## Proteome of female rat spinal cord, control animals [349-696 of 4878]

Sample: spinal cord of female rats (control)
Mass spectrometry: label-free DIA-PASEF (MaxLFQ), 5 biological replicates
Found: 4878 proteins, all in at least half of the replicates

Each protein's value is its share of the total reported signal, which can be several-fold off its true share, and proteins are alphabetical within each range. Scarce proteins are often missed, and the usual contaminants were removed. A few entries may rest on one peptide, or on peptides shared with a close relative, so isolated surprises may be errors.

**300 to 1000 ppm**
Aak1
Aars1
Acadl
Acat2
Acly
Acsbg1
Acsf2
Acsl4
Acsl6
Actn1/Actn4
Actn4
Actr2
Actr3
Acyp2
Add2
Add3
Ak1
Akr1a1
Akr1b1
Alb
Aldh2
Aldh5a1
Aldh6a1
Aldh9a1
Amph
Ank3
Anxa3
Anxa5
Anxa6
Ap1b1/Ap2b1
Ap2s1
Apod
Arf4
Arf5
Arpc1a
Arpc2
Aspa
Asrgl1
Atic
Atp1b3
Atp2a1/Atp2a2
Atp2b3
Atp2b4
Atp5mc1/Atp5mc2/Atp5mc3
Atp5mk
Atp5pd
Bdh1
Bin1
Bsg
C1qbp
Ca2
Cadm4
Cadps
Calb1/Calb2
Calb2
Camk2g
Cand1
Cap1/Cap2
Capg
Capn2
Capza1/Capza2
Capza2
Cbr1
Cct2
Cct5
Cd200
Cd47
Cds2
Cisd1
Clta
Cmpk1
Cndp2
Cnrip1
Cntnap1
Coro1a
Coro1b
Cotl1
Cpne7/Cpne9
Crip2
Cst3
Ctsb
Cyb5r3
Dctn1
Dctn2
Ddah1
Dnajc5
Dnm1l
Dnm2/Dnm3
Dpp10/Dpp6
Dpysl4
Dync1li2
Dynll1
Dynll2
Echs1
Eef1b2
Eef1d
Ehd1/Ehd3
Eif2ak4
Eif2s1
Eif5a
Enpp6
Epb41l1
Ermn
Erp29
Etfb
Ezr/Msn
Fahd2a
Fasn
Fbl
Fetub
Flot1
Flot2
Fyn/Lck/Src/…
Gad1
Gad2
Gars1
Glo1
Gls
Gmfb
Gnai3
Gnas
Gnb5
Gpd1
Gpm6a
Gsta1/Gsta2/Gsta3/…
Gsta3/Gsta5
Gstm1/Gstm4/Gstm7
Gstm5
Gstm7
Gsto1
H2az1
Hadha
Hadhb
Hagh
Hibadh
Hibch
Hnrnpc
Hnrnpf/Hnrnph2
Hnrnph1/Hnrnph2
Hnrnpl
Hp1bp3
Hpca/Ncald
Hpcal4/Vsnl1
Hprt1
Hsd17b10
Hsd17b4
Hspa4
Hsph1
Idh1
Idh2
Idh3g
Impa1
Impact
Ivd
Jam3
Kif5a/Kif5b/Kif5c
Kif5b
Kpnb1
Kras/Nras
Lancl1
Lap3
Lasp1
Letm1
Lgals1
Lmna
Lmnb1
Lxn
Macroh2a1
Maoa
Map2k1/Map2k2
Map4
Mapk1/Mapk3
Mapk3
Mapre2
Mapre3
Marcksl1
Matr3
Mif
Msn
Myh10/Myh9
Myh11/Myh9
Myh9
Myo5a
Napa
Napb
Naprt
Ncdn
Ncl
Ndrg1
Ndrg4
Ndufa10
Ndufs6
Ndufv2
Necap1
Negr1
Nfasc
Nono
Npm1
Nptn
Ntm/Opcml
Ola1
Opa1
Opcml
Osbpl1a
Otub1
P4hb
Padi2
Pafah1b2
Pak1/Pak2/Pak3
Pc
Pcmt1
Pcsk1n
Pdia6
Pdxk
Pgd
Pgm1
Phyhip/Phyhipl
Phyhipl
Picalm/Snap91
Pitpna/Pitpnb
Plec
Pnp
Ppfia3/Ppfia4
Ppib
Ppp1ca/Ppp1cb/Ppp1cc
Ppp1cb
Ppp2ca/Ppp2cb
Ppp3r1
Prdx3
Prkaca/Prkacb
Prkca/Prkcb
Psma3
Psma4
Psma5
Psma6
Psma7
Psmb1
Psmb2
Psmb4
Psmb5
Psmb6
Psmc1
Purb
Rab11b
Rab18
Rab1b
Rab21
Rab3d
Rab4a
Rack1
Rbmx/Rbmxl1/Rbmxrtl
Rhob
Rims1
Rph3a
Rpl10a
Rpl11
Rpl14
Rpl15
Rpl17
Rpl18
Rpl18a
Rpl21
Rpl22
Rpl23
Rpl26
Rpl27
Rpl27a
Rpl28
Rpl3
Rpl30
Rpl34
Rpl35
Rpl35a
Rpl36
Rpl4
Rpl5
Rpl6
Rpl7a
Rpl9
Rplp0
Rps11
Rps13
Rps15a
Rps16
Rps19
Rps23
Rps24
Rps26
Rps27
Rps4x
Rps7
Rpsa
Rras
Rufy3
S100b
Scamp1
Scamp5
Sccpdh
Scrn1
Septin4
Septin5
Serpinb1a
Sfxn1
Sfxn3
Sfxn5
Sh3bgrl3
Sirpa
Sirt5
Slc12a4/Slc12a5
Slc16a1
Slc17a1/Slc17a6/Slc17a7/…
Slc1a3
Slc25a1
Slc25a18/Slc25a22
Slc25a22
Slc3a2
Slc44a1
Slc6a9
Slc7a5
Srsf2
Srsf5/Srsf6
St13
Stip1
Stmn1
Stx1a
Sv2c
Syngr1
Synj1
Taldo1
Tcp1
Tecr
Tmem30a
Tnr
Tomm70
Tpm1/Tpm2/Tpm3/…
Tpm3
Tppp3
Txnl1
Ube2d2/Ube2d2b/Ube2d3
Ube2v2
Ugt8
Uqcrq
Vapa/Vapb
Vim
Wars1
Yme1l1

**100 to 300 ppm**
Camkv
Gabarapl2